AASS – Aminoadipate-semialdehyde synthase, Equus caballus [F6Q1I3]

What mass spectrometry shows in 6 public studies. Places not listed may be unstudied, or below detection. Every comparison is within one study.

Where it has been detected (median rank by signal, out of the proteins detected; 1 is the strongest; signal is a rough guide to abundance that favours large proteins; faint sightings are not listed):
  right ventricle  no. 590 of 4600 (1 study)
  right atrium  no. 700 of 3900 (2 studies, 550 to 850)
  left atrium  no. 700 of 3100 (3 studies, 300 to 790)
  yolk sac fluid  no. 340 of 660 (1 study)
  left ventricle  no. 880 of 3600 (2 studies, 720 to 1000)
  articular cartilage  no. 1900 of 3000 (1 study)
  superficial digital flexor tendon  no. 2700 of 4600 (1 study)
  common digital extensor tendon  no. 2600 of 3800 (1 study)
  deep digital flexor tendon  no. 2700 of 3900 (1 study)